# EIF3G1 Eukaryotic translation initiation factor 3 subunit G in Arabidopsis thaliana

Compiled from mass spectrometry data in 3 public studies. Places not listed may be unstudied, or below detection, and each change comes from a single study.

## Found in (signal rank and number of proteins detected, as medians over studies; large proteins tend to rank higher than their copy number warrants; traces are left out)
- mature pollen [rank 240 of 3700 (1 study)]
- seed [rank 1200 of 7800 (1 study)]

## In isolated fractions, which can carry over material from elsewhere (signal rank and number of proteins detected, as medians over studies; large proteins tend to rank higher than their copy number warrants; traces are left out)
- seed, polysomes [rank 710 of 5300 (1 study)]
- seed, monosomes [rank 990 of 6300 (1 study)]